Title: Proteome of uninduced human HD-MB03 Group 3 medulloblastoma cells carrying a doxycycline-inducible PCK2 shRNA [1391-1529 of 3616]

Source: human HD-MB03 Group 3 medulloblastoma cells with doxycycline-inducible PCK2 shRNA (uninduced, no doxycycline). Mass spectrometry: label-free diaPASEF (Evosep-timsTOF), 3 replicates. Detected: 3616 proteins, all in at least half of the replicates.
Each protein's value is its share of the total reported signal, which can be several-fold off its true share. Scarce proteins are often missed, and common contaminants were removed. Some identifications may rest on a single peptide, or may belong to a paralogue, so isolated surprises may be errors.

{"gene name": "KDM1A", "protein id": "O60341", "protein name": "Lysine-specific histone demethylase 1A", "abundance (ppm)": 140, "found in": "3/3"}
{"gene name": "NOL10", "protein id": "Q9BSC4", "protein name": "Nucleolar protein 10", "abundance (ppm)": 140, "found in": "3/3"}
{"gene name": "AP3B1", "protein id": "O00203", "protein name": "AP-3 complex subunit beta-1", "abundance (ppm)": 140, "found in": "3/3"}
{"gene name": "FXN", "protein id": "Q16595", "protein name": "Frataxin, mitochondrial", "abundance (ppm)": 140, "found in": "3/3"}
{"gene name": "TSFM", "protein id": "P43897", "protein name": "Elongation factor Ts, mitochondrial", "abundance (ppm)": 140, "found in": "3/3"}
{"gene name": "SBNO1", "protein id": "A3KN83", "protein name": "Protein strawberry notch homolog 1", "abundance (ppm)": 140, "found in": "3/3"}
{"gene name": "NT5C", "protein id": "Q8TCD5", "protein name": "5'(3')-deoxyribonucleotidase, cytosolic type", "abundance (ppm)": 140, "found in": "3/3"}
{"gene name": "POLR1G", "protein id": "O15446", "protein name": "DNA-directed RNA polymerase I subunit RPA34", "abundance (ppm)": 140, "found in": "3/3"}
{"gene name": "FAM98A", "protein id": "Q8NCA5", "protein name": "Protein FAM98A", "abundance (ppm)": 130, "found in": "3/3"}
{"gene name": "UTP6", "protein id": "Q9NYH9", "protein name": "U3 small nucleolar RNA-associated protein 6 homolog", "abundance (ppm)": 130, "found in": "3/3"}
{"gene name": "NCBP1", "protein id": "Q09161", "protein name": "Nuclear cap-binding protein subunit 1", "abundance (ppm)": 130, "found in": "3/3"}
{"gene name": "NUP98", "protein id": "P52948", "protein name": "Nuclear pore complex protein Nup98-Nup96", "abundance (ppm)": 130, "found in": "3/3"}
{"gene name": "BTF3L4", "protein id": "Q96K17", "protein name": "Transcription factor BTF3 homolog 4", "abundance (ppm)": 130, "found in": "3/3"}
{"gene name": "DLAT", "protein id": "P10515", "protein name": "Dihydrolipoyllysine-residue acetyltransferase component of pyruvate dehydrogenase complex, mitochondrial", "abundance (ppm)": 130, "found in": "3/3"}
{"gene name": "NOP56", "protein id": "O00567", "protein name": "Nucleolar protein 56", "abundance (ppm)": 130, "found in": "3/3"}
{"gene name": "USP15", "protein id": "Q9Y4E8", "protein name": "Ubiquitin carboxyl-terminal hydrolase 15", "abundance (ppm)": 130, "found in": "3/3"}
{"gene name": "RELA", "protein id": "Q04206", "protein name": "Transcription factor p65", "abundance (ppm)": 130, "found in": "3/3"}
{"gene name": "LIMA1", "protein id": "Q9UHB6", "protein name": "LIM domain and actin-binding protein 1", "abundance (ppm)": 130, "found in": "3/3"}
{"gene name": "CASZ1", "protein id": "Q86V15", "protein name": "Zinc finger protein castor homolog 1", "abundance (ppm)": 130, "found in": "3/3"}
{"gene name": "ECPAS", "protein id": "Q5VYK3", "protein name": "Proteasome adapter and scaffold protein ECM29", "abundance (ppm)": 130, "found in": "3/3"}
{"gene name": "TBL1XR1", "protein id": "Q9BZK7", "protein name": "F-box-like/WD repeat-containing protein TBL1XR1", "abundance (ppm)": 130, "found in": "3/3"}
{"gene name": "TPD52L2", "protein id": "O43399", "protein name": "Tumor protein D54", "abundance (ppm)": 130, "found in": "3/3"}
{"gene name": "TIPRL", "protein id": "O75663", "protein name": "TIP41-like protein", "abundance (ppm)": 130, "found in": "2/3"}
{"gene name": "ZCCHC8", "protein id": "Q6NZY4", "protein name": "Zinc finger CCHC domain-containing protein 8", "abundance (ppm)": 130, "found in": "3/3"}
{"gene name": "NUP43", "protein id": "Q8NFH3", "protein name": "Nucleoporin Nup43", "abundance (ppm)": 130, "found in": "3/3"}
{"gene name": "PPID", "protein id": "Q08752", "protein name": "Peptidyl-prolyl cis-trans isomerase D", "abundance (ppm)": 130, "found in": "3/3"}
{"gene name": "WDHD1", "protein id": "O75717", "protein name": "WD repeat and HMG-box DNA-binding protein 1", "abundance (ppm)": 130, "found in": "3/3"}
{"gene name": "CALU", "protein id": "O43852", "protein name": "Calumenin", "abundance (ppm)": 130, "found in": "3/3"}
{"gene name": "NBN", "protein id": "O60934", "protein name": "Nibrin", "abundance (ppm)": 130, "found in": "3/3"}
{"gene name": "ASF1A", "protein id": "Q9Y294", "protein name": "Histone chaperone ASF1A", "abundance (ppm)": 130, "found in": "3/3"}
{"gene name": "PDE12", "protein id": "Q6L8Q7", "protein name": "2',5'-phosphodiesterase 12", "abundance (ppm)": 130, "found in": "3/3"}
{"gene name": "ACADVL", "protein id": "P49748", "protein name": "Very long-chain specific acyl-CoA dehydrogenase, mitochondrial", "abundance (ppm)": 130, "found in": "3/3"}
{"gene name": "ELAVL2", "protein id": "Q12926", "protein name": "ELAV-like protein 2", "abundance (ppm)": 130, "found in": "3/3"}
{"gene name": "KIF11", "protein id": "P52732", "protein name": "Kinesin-like protein KIF11", "abundance (ppm)": 130, "found in": "3/3"}
{"gene name": "DDX41", "protein id": "Q9UJV9", "protein name": "Probable ATP-dependent RNA helicase DDX41", "abundance (ppm)": 130, "found in": "3/3"}
{"gene name": "EDC4", "protein id": "Q6P2E9", "protein name": "Enhancer of mRNA-decapping protein 4", "abundance (ppm)": 130, "found in": "3/3"}
{"gene name": "PSMB1", "protein id": "P20618", "protein name": "Proteasome subunit beta type-1", "abundance (ppm)": 130, "found in": "3/3"}
{"gene name": "MLEC", "protein id": "Q14165", "protein name": "Malectin", "abundance (ppm)": 130, "found in": "3/3"}
{"gene name": "TFG", "protein id": "Q92734", "protein name": "Protein TFG", "abundance (ppm)": 130, "found in": "3/3"}
{"gene name": "NUP188", "protein id": "Q5SRE5", "protein name": "Nucleoporin NUP188", "abundance (ppm)": 130, "found in": "3/3"}
{"gene name": "SURF6", "protein id": "O75683", "protein name": "Surfeit locus protein 6", "abundance (ppm)": 130, "found in": "3/3"}
{"gene name": "NUP205", "protein id": "Q92621", "protein name": "Nuclear pore complex protein Nup205", "abundance (ppm)": 130, "found in": "3/3"}
{"gene name": "ELP3", "protein id": "Q9H9T3", "protein name": "Elongator complex protein 3", "abundance (ppm)": 130, "found in": "3/3"}
{"gene name": "CHTOP", "protein id": "Q9Y3Y2", "protein name": "Chromatin target of PRMT1 protein", "abundance (ppm)": 130, "found in": "2/3"}
{"gene name": "PGM1", "protein id": "P36871", "protein name": "Phosphoglucomutase-1", "abundance (ppm)": 130, "found in": "3/3"}
{"gene name": "NUP133", "protein id": "Q8WUM0", "protein name": "Nuclear pore complex protein Nup133", "abundance (ppm)": 130, "found in": "3/3"}
{"gene name": "YME1L1", "protein id": "Q96TA2", "protein name": "ATP-dependent zinc metalloprotease YME1L1", "abundance (ppm)": 130, "found in": "3/3"}
{"gene name": "RAB11FIP1", "protein id": "Q6WKZ4", "protein name": "Rab11 family-interacting protein 1", "abundance (ppm)": 130, "found in": "3/3"}
{"gene name": "FAM50A", "protein id": "Q14320", "protein name": "Protein FAM50A", "abundance (ppm)": 130, "found in": "3/3"}
{"gene name": "POLR2B", "protein id": "P30876", "protein name": "DNA-directed RNA polymerase II subunit RPB2", "abundance (ppm)": 130, "found in": "3/3"}
{"gene name": "TCF12", "protein id": "Q99081", "protein name": "Transcription factor 12", "abundance (ppm)": 130, "found in": "3/3"}
{"gene name": "ARL2", "protein id": "P36404", "protein name": "ADP-ribosylation factor-like protein 2", "abundance (ppm)": 130, "found in": "3/3"}
{"gene name": "GTF3C4", "protein id": "Q9UKN8", "protein name": "General transcription factor 3C polypeptide 4", "abundance (ppm)": 130, "found in": "3/3"}
{"gene name": "AKAP1", "protein id": "Q92667", "protein name": "A-kinase anchor protein 1, mitochondrial", "abundance (ppm)": 130, "found in": "3/3"}
{"gene name": "GPHN", "protein id": "Q9NQX3", "protein name": "Gephyrin", "abundance (ppm)": 130, "found in": "3/3"}
{"gene name": "UQCRC2", "protein id": "P22695", "protein name": "Cytochrome b-c1 complex subunit 2, mitochondrial", "abundance (ppm)": 130, "found in": "3/3"}
{"gene name": "PLXNB2", "protein id": "O15031", "protein name": "Plexin-B2", "abundance (ppm)": 130, "found in": "3/3"}
{"gene name": "ZNRD2", "protein id": "O60232", "protein name": "Protein ZNRD2", "abundance (ppm)": 130, "found in": "3/3"}
{"gene name": "ACSS1", "protein id": "Q9NUB1", "protein name": "Acetyl-coenzyme A synthetase 2-like, mitochondrial", "abundance (ppm)": 130, "found in": "3/3"}
{"gene name": "FMR1", "protein id": "Q06787", "protein name": "Fragile X messenger ribonucleoprotein 1", "abundance (ppm)": 130, "found in": "3/3"}
{"gene name": "PNPO", "protein id": "Q9NVS9", "protein name": "Pyridoxine-5'-phosphate oxidase", "abundance (ppm)": 130, "found in": "2/3"}
{"gene name": "CTH", "protein id": "P32929", "protein name": "Cystathionine gamma-lyase", "abundance (ppm)": 130, "found in": "3/3"}
{"gene name": "WBP2", "protein id": "Q969T9", "protein name": "WW domain-binding protein 2", "abundance (ppm)": 130, "found in": "3/3"}
{"gene name": "RPL37A", "protein id": "P61513", "protein name": "Large ribosomal subunit protein eL43", "abundance (ppm)": 130, "found in": "3/3"}
{"gene name": "ESYT1", "protein id": "Q9BSJ8", "protein name": "Extended synaptotagmin-1", "abundance (ppm)": 130, "found in": "3/3"}
{"gene name": "PALS2", "protein id": "Q9NZW5", "protein name": "Protein PALS2", "abundance (ppm)": 130, "found in": "3/3"}
{"gene name": "SUPV3L1", "protein id": "Q8IYB8", "protein name": "ATP-dependent RNA helicase SUPV3L1, mitochondrial", "abundance (ppm)": 130, "found in": "3/3"}
{"gene name": "PON2", "protein id": "Q15165", "protein name": "Serum paraoxonase/arylesterase 2", "abundance (ppm)": 130, "found in": "3/3"}
{"gene name": "MYH10", "protein id": "P35580", "protein name": "Myosin-10", "abundance (ppm)": 130, "found in": "3/3"}
{"gene name": "CAPN2", "protein id": "P17655", "protein name": "Calpain-2 catalytic subunit", "abundance (ppm)": 130, "found in": "3/3"}
{"gene name": "P4HA1", "protein id": "P13674", "protein name": "Prolyl 4-hydroxylase subunit alpha-1", "abundance (ppm)": 130, "found in": "3/3"}
{"gene name": "SDHC", "protein id": "Q99643", "protein name": "Succinate dehydrogenase cytochrome b560 subunit, mitochondrial", "abundance (ppm)": 130, "found in": "3/3"}
{"gene name": "PNP", "protein id": "P00491", "protein name": "Purine nucleoside phosphorylase", "abundance (ppm)": 130, "found in": "3/3"}
{"gene name": "HMGA2", "protein id": "P52926", "protein name": "High mobility group protein HMGI-C", "abundance (ppm)": 130, "found in": "3/3"}
{"gene name": "ARHGAP1", "protein id": "Q07960", "protein name": "Rho GTPase-activating protein 1", "abundance (ppm)": 130, "found in": "3/3"}
{"gene name": "NSUN2", "protein id": "Q08J23", "protein name": "RNA cytosine C(5)-methyltransferase NSUN2", "abundance (ppm)": 130, "found in": "3/3"}
{"gene name": "MRPL39", "protein id": "Q9NYK5", "protein name": "Large ribosomal subunit protein mL39", "abundance (ppm)": 130, "found in": "3/3"}
{"gene name": "SF3A3", "protein id": "Q12874", "protein name": "Splicing factor 3A subunit 3", "abundance (ppm)": 130, "found in": "3/3"}
{"gene name": "SYPL1", "protein id": "Q16563", "protein name": "Synaptophysin-like protein 1", "abundance (ppm)": 130, "found in": "3/3"}
{"gene name": "BIRC6", "protein id": "Q9NR09", "protein name": "Dual E2 ubiquitin-conjugating enzyme/E3 ubiquitin-protein ligase BIRC6", "abundance (ppm)": 130, "found in": "3/3"}
{"gene name": "ALDH3A2", "protein id": "P51648", "protein name": "Aldehyde dehydrogenase family 3 member A2", "abundance (ppm)": 130, "found in": "3/3"}
{"gene name": "SAP18", "protein id": "O00422", "protein name": "Histone deacetylase complex subunit SAP18", "abundance (ppm)": 130, "found in": "3/3"}
{"gene name": "SNX1", "protein id": "Q13596", "protein name": "Sorting nexin-1", "abundance (ppm)": 130, "found in": "3/3"}
{"gene name": "POLD1", "protein id": "P28340", "protein name": "DNA polymerase delta catalytic subunit", "abundance (ppm)": 130, "found in": "3/3"}
{"gene name": "ATP13A1", "protein id": "Q9HD20", "protein name": "Endoplasmic reticulum transmembrane helix translocase", "abundance (ppm)": 130, "found in": "3/3"}
{"gene name": "STOM", "protein id": "P27105", "protein name": "Stomatin", "abundance (ppm)": 130, "found in": "3/3"}
{"gene name": "EXOSC10", "protein id": "Q01780", "protein name": "Exosome complex component 10", "abundance (ppm)": 130, "found in": "3/3"}
{"gene name": "GTF3C1", "protein id": "Q12789", "protein name": "General transcription factor 3C polypeptide 1", "abundance (ppm)": 130, "found in": "3/3"}
{"gene name": "WDR74", "protein id": "Q6RFH5", "protein name": "WD repeat-containing protein 74", "abundance (ppm)": 130, "found in": "3/3"}
{"gene name": "IVD", "protein id": "P26440", "protein name": "Isovaleryl-CoA dehydrogenase, mitochondrial", "abundance (ppm)": 130, "found in": "3/3"}
{"gene name": "ATP6V1E1", "protein id": "P36543", "protein name": "V-type proton ATPase subunit E 1", "abundance (ppm)": 130, "found in": "3/3"}
{"gene name": "YWHAH", "protein id": "Q04917", "protein name": "14-3-3 protein eta", "abundance (ppm)": 130, "found in": "3/3"}
{"gene name": "MVP", "protein id": "Q14764", "protein name": "Major vault protein", "abundance (ppm)": 130, "found in": "3/3"}
{"gene name": "FLOT1", "protein id": "O75955", "protein name": "Flotillin-1", "abundance (ppm)": 130, "found in": "3/3"}
{"gene name": "GNPDA1", "protein id": "P46926", "protein name": "Glucosamine-6-phosphate deaminase 1", "abundance (ppm)": 130, "found in": "3/3"}
{"gene name": "MARK2", "protein id": "Q7KZI7", "protein name": "Serine/threonine-protein kinase MARK2", "abundance (ppm)": 130, "found in": "3/3"}
{"gene name": "EBNA1BP2", "protein id": "Q99848", "protein name": "Probable rRNA-processing protein EBP2", "abundance (ppm)": 130, "found in": "3/3"}
{"gene name": "ARMC6", "protein id": "Q6NXE6", "protein name": "Armadillo repeat-containing protein 6", "abundance (ppm)": 130, "found in": "3/3"}
{"gene name": "FLOT2", "protein id": "Q14254", "protein name": "Flotillin-2", "abundance (ppm)": 130, "found in": "3/3"}
{"gene name": "RBFOX2/RBFOX1", "protein id": "O43251", "protein name": "RNA binding protein fox-1 homolog 2", "abundance (ppm)": 120, "found in": "3/3"}
{"gene name": "HDHD5", "protein id": "Q9BXW7", "protein name": "Haloacid dehalogenase-like hydrolase domain-containing 5", "abundance (ppm)": 120, "found in": "3/3"}
{"gene name": "HSDL2", "protein id": "Q6YN16", "protein name": "Hydroxysteroid dehydrogenase-like protein 2", "abundance (ppm)": 120, "found in": "3/3"}
{"gene name": "PPP6C", "protein id": "O00743", "protein name": "Serine/threonine-protein phosphatase 6 catalytic subunit", "abundance (ppm)": 120, "found in": "3/3"}
{"gene name": "FKBP2", "protein id": "P26885", "protein name": "Peptidyl-prolyl cis-trans isomerase FKBP2", "abundance (ppm)": 120, "found in": "3/3"}
{"gene name": "PDHB", "protein id": "P11177", "protein name": "Pyruvate dehydrogenase E1 component subunit beta, mitochondrial", "abundance (ppm)": 120, "found in": "3/3"}
{"gene name": "PRPF38A", "protein id": "Q8NAV1", "protein name": "Pre-mRNA-splicing factor 38A", "abundance (ppm)": 120, "found in": "3/3"}
{"gene name": "EIF3M", "protein id": "Q7L2H7", "protein name": "Eukaryotic translation initiation factor 3 subunit M", "abundance (ppm)": 120, "found in": "3/3"}
{"gene name": "SACM1L", "protein id": "Q9NTJ5", "protein name": "Phosphatidylinositol-3-phosphatase SAC1", "abundance (ppm)": 120, "found in": "3/3"}
{"gene name": "ATP6V0A1", "protein id": "Q93050", "protein name": "V-type proton ATPase 116 kDa subunit a 1", "abundance (ppm)": 120, "found in": "3/3"}
{"gene name": "CLCC1", "protein id": "Q96S66", "protein name": "Chloride channel CLIC-like protein 1", "abundance (ppm)": 120, "found in": "3/3"}
{"gene name": "EIF3D", "protein id": "O15371", "protein name": "Eukaryotic translation initiation factor 3 subunit D", "abundance (ppm)": 120, "found in": "3/3"}
{"gene name": "AGO2", "protein id": "Q9UKV8", "protein name": "Protein argonaute-2", "abundance (ppm)": 120, "found in": "3/3"}
{"gene name": "GGCX", "protein id": "P38435", "protein name": "Vitamin K-dependent gamma-carboxylase", "abundance (ppm)": 120, "found in": "2/3"}
{"gene name": "DUS3L", "protein id": "Q96G46", "protein name": "tRNA-dihydrouridine(47) synthase [NAD(P)(+)]-like", "abundance (ppm)": 120, "found in": "3/3"}
{"gene name": "ENSA", "protein id": "O43768", "protein name": "Alpha-endosulfine", "abundance (ppm)": 120, "found in": "3/3"}
{"gene name": "WDR36", "protein id": "Q8NI36", "protein name": "WD repeat-containing protein 36", "abundance (ppm)": 120, "found in": "3/3"}
{"gene name": "RRM2", "protein id": "P31350", "protein name": "Ribonucleoside-diphosphate reductase subunit M2", "abundance (ppm)": 120, "found in": "3/3"}
{"gene name": "FKBP9", "protein id": "O95302", "protein name": "Peptidyl-prolyl cis-trans isomerase FKBP9", "abundance (ppm)": 120, "found in": "3/3"}
{"gene name": "DPPA4", "protein id": "Q7L190", "protein name": "Developmental pluripotency-associated protein 4", "abundance (ppm)": 120, "found in": "2/3"}
{"gene name": "DIS3", "protein id": "Q9Y2L1", "protein name": "Exosome complex exonuclease RRP44", "abundance (ppm)": 120, "found in": "3/3"}
{"gene name": "IRF2BP2", "protein id": "Q7Z5L9", "protein name": "Interferon regulatory factor 2-binding protein 2", "abundance (ppm)": 120, "found in": "3/3"}
{"gene name": "SRPK1", "protein id": "Q96SB4", "protein name": "SRSF protein kinase 1", "abundance (ppm)": 120, "found in": "3/3"}
{"gene name": "DGCR8", "protein id": "Q8WYQ5", "protein name": "Microprocessor complex subunit DGCR8", "abundance (ppm)": 120, "found in": "3/3"}
{"gene name": "DHX37", "protein id": "Q8IY37", "protein name": "Probable ATP-dependent RNA helicase DHX37", "abundance (ppm)": 120, "found in": "3/3"}
{"gene name": "GPX1", "protein id": "P07203", "protein name": "Glutathione peroxidase 1", "abundance (ppm)": 120, "found in": "3/3"}
{"gene name": "LAMC1", "protein id": "P11047", "protein name": "Laminin subunit gamma-1", "abundance (ppm)": 120, "found in": "3/3"}
{"gene name": "POGZ", "protein id": "Q7Z3K3", "protein name": "Pogo transposable element with ZNF domain", "abundance (ppm)": 120, "found in": "3/3"}
{"gene name": "PPP2R2A", "protein id": "P63151", "protein name": "Serine/threonine-protein phosphatase 2A 55 kDa regulatory subunit B alpha isoform", "abundance (ppm)": 120, "found in": "3/3"}
{"gene name": "PYGB", "protein id": "P11216", "protein name": "Glycogen phosphorylase, brain form", "abundance (ppm)": 120, "found in": "3/3"}
{"gene name": "NOL6", "protein id": "Q9H6R4", "protein name": "Nucleolar protein 6", "abundance (ppm)": 120, "found in": "3/3"}
{"gene name": "GRN", "protein id": "P28799", "protein name": "Progranulin", "abundance (ppm)": 120, "found in": "3/3"}
{"gene name": "DYNC1LI2", "protein id": "O43237", "protein name": "Cytoplasmic dynein 1 light intermediate chain 2", "abundance (ppm)": 120, "found in": "3/3"}
{"gene name": "METAP2", "protein id": "P50579", "protein name": "Methionine aminopeptidase 2", "abundance (ppm)": 120, "found in": "3/3"}
{"gene name": "CBR1", "protein id": "P16152", "protein name": "Carbonyl reductase [NADPH] 1", "abundance (ppm)": 120, "found in": "3/3"}
{"gene name": "TBCB", "protein id": "Q99426", "protein name": "Tubulin-folding cofactor B", "abundance (ppm)": 120, "found in": "3/3"}
{"gene name": "CEBPZ", "protein id": "Q03701", "protein name": "CCAAT/enhancer-binding protein zeta", "abundance (ppm)": 120, "found in": "3/3"}
{"gene name": "CSTF3", "protein id": "Q12996", "protein name": "Cleavage stimulation factor subunit 3", "abundance (ppm)": 120, "found in": "3/3"}
{"gene name": "CCDC86", "protein id": "Q9H6F5", "protein name": "Coiled-coil domain-containing protein 86", "abundance (ppm)": 120, "found in": "3/3"}
{"gene name": "ZNF593", "protein id": "O00488", "protein name": "Zinc finger protein 593", "abundance (ppm)": 120, "found in": "3/3"}